Ubiquitin carboxyl-terminal hydrolase 7 (Usp7) in Mus musculus [Q6A4J8] (entries 1 to 189 of 379)

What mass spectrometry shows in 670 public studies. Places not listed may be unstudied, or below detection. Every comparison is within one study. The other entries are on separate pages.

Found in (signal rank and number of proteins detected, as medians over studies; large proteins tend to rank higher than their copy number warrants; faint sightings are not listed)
- spermatocytes; no. 150 of 7000 (1 study)
- ML-1 cells; no. 200 of 7000 (1 study)
- embryo head; no. 210 of 7400 (1 study)
- lymph node T cells; no. 250 of 7000 (1 study)
- round spermatids; no. 240 of 6100 (2 studies, 170 to 310)
- mini-oocytes; no. 240 of 6000 (1 study)
- mammary xenograft tumor (Homo sapiens with Mus musculus); no. 280 of 8100 (1 study)
- spermatogonia; no. 280 of 5900 (2 studies, 230 to 330)
- E0771 cells; no. 280 of 6000 (1 study)
- activated CD4+ T cells; no. 280 of 4600 (2 studies, 240 to 320)
- activated splenocytes; no. 340 of 5000 (1 study)
- NSC-34 cells; no. 390 of 6300 (1 study)
- spleen B cells; no. 380 of 5900 (2 studies, 360 to 400)
- Th2 cells; no. 440 of 7200 (2 studies, 140 to 730)
- gastruloids; no. 380 of 5000 (1 study)
- cortical neurons (Mus musculus with West Nile virus); no. 370 of 4800 (1 study)
- testis; no. 390 of 5200 (9 studies, middle half 280 to 640)
- activated B cells; no. 480 of 7800 (2 studies, 280 to 670)
- T cells; no. 480 of 6100 (3 studies, 350 to 1500)
- thalamus; no. 630 of 8800 (1 study)
- primary neurons; no. 660 of 9200 (1 study)
- forebrain; no. 610 of 7600 (1 study)
- B cells; no. 550 of 6000 (3 studies, 170 to 790)
- embryonic stem cells; no. 510 of 4900 (26 studies, middle half 320 to 900)
- MH22a cells; no. 580 of 6300 (1 study)
- bone marrow pro/pre-B cells; no. 480 of 4200 (1 study)
- retinal progenitor cells; no. 510 of 4700 (1 study)
- MII oocytes; no. 540 of 5200 (3 studies, 440 to 780)
- blood progenitor cells; no. 690 of 8300 (1 study)
- AML cells; no. 570 of 5600 (1 study)
- sperm; no. 500 of 4200 (3 studies, 270 to 630)
- colon epithelium (Mus musculus with Citrobacter rodentium); no. 640 of 6300 (1 study)
- B16 cells; no. 600 of 5600 (1 study)
- spleen T cells; no. 470 of 3300 (1 study)
- B16-F10 cells; no. 700 of 7400 (1 study)
- germinal vesicle oocytes; no. 500 of 3800 (2 studies, 440 to 570)
- naive CD8+ T cells; no. 570 of 4700 (2 studies, 450 to 680)
- cortical astrocytes; no. 670 of 6500 (1 study)
- reticulocytes; no. 380 of 2000 (1 study)
- preCFU-E bone marrow progenitors; no. 570 of 4400 (1 study)
- Ba/F3 cells; no. 600 of 4900 (3 studies, 570 to 650)
- full-grown oocytes; no. 490 of 3200 (2 studies, 330 to 650)
- N9 microglia; no. 700 of 6300 (1 study)
- late 2-cell embryo; no. 640 of 5200 (2 studies, 580 to 700)
- kidney medullary cells; no. 580 of 4200 (1 study)
- late 1-cell embryo; no. 650 of 5200 (2 studies, 540 to 750)
- preMegE bone marrow progenitors; no. 580 of 4200 (1 study)
- naive CD4+ T cells; no. 530 of 3500 (4 studies, 350 to 880)
- posterior presomitic mesoderm; no. 780 of 7400 (1 study)
- somites; no. 800 of 7500 (1 study)
- LLC cells; no. 680 of 5500 (1 study)
- anterior presomitic mesoderm; no. 820 of 7500 (1 study)
- natural killer cells; no. 660 of 4600 (1 study)
- CGR8 cells; no. 760 of 6000 (1 study)
- embryo; no. 750 of 5400 (2 studies, 560 to 930)
- pluripotent stem cells; no. 860 of 7000 (1 study)
- liver sinusoidal endothelial cells; no. 850 of 6500 (1 study)
- spleen; no. 840 of 6300 (12 studies, middle half 690 to 1300)
- prefrontal cortex; no. 800 of 5600 (4 studies, 280 to 1000)
- 2-cell embryo; no. 460 of 1800 (2 studies, 420 to 500)
- dendritic cells; no. 250 of 560 (1 study)
- forebrain excitatory neurons; no. 750 of 4700 (1 study)
- 1-cell embryo; no. 500 of 2000 (2 studies, 460 to 540)
- blastocyst; no. 720 of 4200 (5 studies, 610 to 1200)
- oocytes; no. 600 of 2800 (6 studies, 380 to 1000)
- Th17 cells; no. 760 of 4600 (2 studies, 530 to 990)
- neocortex; no. 810 of 5100 (1 study)
- medial prefrontal cortex; no. 560 of 2400 (1 study)
- thymus; no. 1000 of 7800 (3 studies, 310 to 1700)
- LM3 cells; no. 870 of 5800 (1 study)
- spinal cord stem cell cultures; no. 820 of 4900 (1 study)
- cytotoxic T cells; no. 940 of 6600 (5 studies, 920 to 1100)
- spinal cord macrophages; no. 1100 of 8400 (1 study)
- CD4+ T cells; no. 950 of 6600 (8 studies, middle half 510 to 1200)
- fibroblasts; no. 940 of 6400 (2 studies, 820 to 1100)
- 8-cell embryo; no. 510 of 1900 (4 studies, 470 to 550)
- head; no. 910 of 5800 (1 study)
- T-cell blasts; no. 770 of 4100 (1 study)
- bone marrow inflammatory monocytes; no. 980 of 6700 (1 study)
- neural retina; no. 960 of 6200 (2 studies, 630 to 1300)
- lineage-negative bone marrow cells; no. 770 of 4000 (1 study)
- KP-1 cells; no. 740 of 3600 (1 study)
- metaphase II oocytes; no. 500 of 1600 (1 study)
- paw skin; no. 1000 of 6900 (2 studies, 710 to 1400)
- granulosa cells; no. 720 of 3200 (1 study)
- 4-cell embryo; no. 530 of 1700 (4 studies, 480 to 570)
- iKras PDAC cells; no. 910 of 5100 (1 study)
- MutuDC cells; no. 1000 of 6400 (1 study)
- immortalized bone marrow-derived macrophages; no. 920 of 5100 (3 studies, 790 to 1200)
- diaphragm; no. 1000 of 6100 (1 study)
- embryonic cerebral cortex; no. 1000 of 6200 (2 studies, 800 to 1300)
- hepatoma cells; no. 1200 of 8600 (1 study)
- KPK cells; no. 800 of 3700 (1 study)
- glomeruli; no. 1300 of 9700 (1 study)
- lung fibroblasts; no. 1100 of 7100 (1 study)
- neural stem cells; no. 860 of 4000 (3 studies, 260 to 950)
- neural progenitor cells; no. 950 of 4600 (2 studies, 850 to 1100)
- jejunum; no. 1000 of 5400 (3 studies, 760 to 1900)
- inhibitory forebrain neurons; no. 860 of 3800 (1 study)
- liver endothelial cells; no. 900 of 4100 (1 study)
- MEF cells; no. 1000 of 5100 (1 study)
- marginal zone B cells; no. 990 of 4900 (1 study)
- splenic marginal zone B cells; no. 990 of 4900 (1 study)
- CD8+ T cells; no. 1100 of 6500 (14 studies, middle half 750 to 1500)
- cortical cultures; no. 920 of 4200 (1 study)
- dorsal root ganglion; no. 1300 of 7900 (3 studies, 430 to 2000)
- mIMCD-3 cells; no. 1000 of 5100 (2 studies, 930 to 1100)
- leukemia stem cells; no. 1100 of 6100 (2 studies, 820 to 1400)
- rod photoreceptors; no. 470 of 1100 (1 study)
- pre-B cells; no. 790 of 3000 (2 studies, 640 to 950)
- ovary; no. 1200 of 6900 (2 studies, 780 to 1600)
- preosteoclasts; no. 1100 of 5600 (1 study)
- muscle stem cells; no. 1100 of 5900 (2 studies, 1100 to 1200)
- colon (Mus musculus with Citrobacter rodentium); no. 1000 of 4700 (1 study)
- peritoneal mast cells; no. 1000 of 4700 (1 study)
- podocytes; no. 1100 of 5500 (2 studies, 1000 to 1200)
- pancreatic cancer cells; no. 1300 of 7100 (1 study)
- MIN6 cells; no. 1100 of 5600 (2 studies, 1100 to 1200)
- morula; no. 750 of 2400 (4 studies, 610 to 1100)
- NIH-3T3 cells; no. 1000 of 4600 (8 studies, middle half 850 to 1600)
- neuroblastoma tumor; no. 1400 of 8200 (2 studies, 1300 to 1400)
- bEnd.3 cells; no. 1100 of 5300 (2 studies, 920 to 1300)
- IMG microglial cells; no. 1400 of 7700 (2 studies, 1300 to 1400)
- muscle satellite cells; no. 820 of 2700 (1 study)
- bone marrow monocytes; no. 1000 of 4100 (1 study)
- corpus callosum; no. 1100 of 5100 (2 studies, 440 to 1800)
- cardiac outflow tract; no. 1300 of 6200 (1 study)
- peritoneal exudate cells; no. 1100 of 4700 (1 study)
- splenic CD4+ T cells; no. 670 of 1700 (1 study)
- lung neutrophils; no. 1000 of 4000 (2 studies, 650 to 1400)
- glomerular endothelial cells; no. 1100 of 4000 (1 study)
- RAW264.7 cells; no. 1200 of 5100 (4 studies, 880 to 1400)
- small intestine epithelium; no. 1100 of 4200 (2 studies, 840 to 1300)
- BMA3.1A7 cells; no. 1300 of 5500 (1 study)
- CLU177 cells; no. 1100 of 4100 (1 study)
- blood basophils; no. 1000 of 3700 (1 study)
- striatum; no. 1300 of 5700 (7 studies, 530 to 1900)
- microglia; no. 1400 of 6000 (9 studies, middle half 1200 to 1700)
- cortex; no. 1200 of 4200 (3 studies, 720 to 2800)
- induced regulatory T cells; no. 1100 of 3800 (1 study)
- hepatocytes; no. 1500 of 6600 (3 studies, 670 to 3100)
- mammary tumor cells; no. 940 of 2700 (1 study)
- midbrain; no. 1300 of 5100 (1 study)
- NCU10K cells; no. 1100 of 3600 (1 study)
- primary myoblasts; no. 1300 of 5000 (2 studies, 1000 to 1600)
- spinal cord neural stem cells; no. 1400 of 5400 (1 study)
- small intestine; no. 1400 of 6000 (2 studies, 1400 to 1500)
- mesangial cells; no. 1100 of 3500 (1 study)
- cerebral cortex; no. 1300 of 4800 (14 studies, middle half 940 to 1900)
- oocytes and preimplantation embryos; no. 970 of 2600 (1 study)
- brain; no. 1300 of 4400 (43 studies, middle half 780 to 1800)
- ileum; no. 1500 of 6100 (1 study)
- colon epithelial cells; no. 1300 of 4700 (5 studies, 540 to 1800)
- pancreatic islets; no. 1600 of 7200 (4 studies, 1300 to 2300)
- retina; no. 1200 of 3800 (14 studies, middle half 710 to 1300)
- J774A.1 cells; no. 1500 of 5900 (1 study)
- cortical neurons; no. 1400 of 5200 (8 studies, middle half 850 to 1700)
- MPC3 cells; no. 970 of 2500 (1 study)
- bone marrow neutrophils; no. 1200 of 4000 (3 studies, 560 to 1800)
- embryonic fibroblasts; no. 1400 of 5300 (24 studies, middle half 1200 to 1900)
- distal colon; no. 1500 of 6000 (1 study)
- ear dermis; no. 880 of 2000 (1 study)
- bone marrow; no. 1300 of 4400 (4 studies, 850 to 1500)
- BV-2 cells; no. 1600 of 6100 (4 studies, 1300 to 2800)
- Pfa1 cells; no. 1300 of 4100 (1 study)
- pericytes; no. 1400 of 5000 (1 study)
- skin; no. 1500 of 5400 (2 studies, 1300 to 1700)
- back skin; no. 1200 of 3600 (1 study)
- kidney glomerulus; no. 1900 of 8800 (1 study)
- forepaw; no. 1200 of 3500 (1 study)
- proximal colon; no. 1600 of 5900 (1 study)
- bone marrow-derived macrophages; no. 1500 of 5600 (10 studies, middle half 1100 to 1700)
- hippocampal neurons; no. 1800 of 7300 (2 studies, 1600 to 1900)
- hippocampus; no. 1400 of 4200 (39 studies, middle half 1200 to 1700)
- osteoclasts; no. 1200 of 3400 (1 study)
- dentate gyrus granule cell layer; no. 1300 of 3700 (1 study)
- RAW264.7 cells (Mus musculus with Streptococcus suis); no. 1100 of 2800 (1 study)
- lung tumor; no. 1500 of 5000 (2 studies, 620 to 2300)
- dorsal root ganglion macrophages; no. 900 of 1900 (1 study)
- Neuro-2a cells; no. 1500 of 5200 (2 studies, 1200 to 1800)
- immortalized macrophages; no. 1500 of 4900 (1 study)
- skin fibroblasts; no. 1600 of 5400 (1 study)
- olfactory bulb; no. 1300 of 3600 (3 studies, 1100 to 1700)
- pancreas; no. 1800 of 7000 (3 studies, 580 to 2600)
- cultured hippocampal neurons; no. 1400 of 4400 (1 study)
- activated T cells; no. 1000 of 2300 (1 study)
- nucleus accumbens; no. 1300 of 3400 (2 studies, 970 to 1600)
- lung; no. 1700 of 5700 (16 studies, middle half 1100 to 2000)
- cortical cultures (Mus musculus with Human alphaherpesvirus 1); no. 1400 of 4100 (1 study)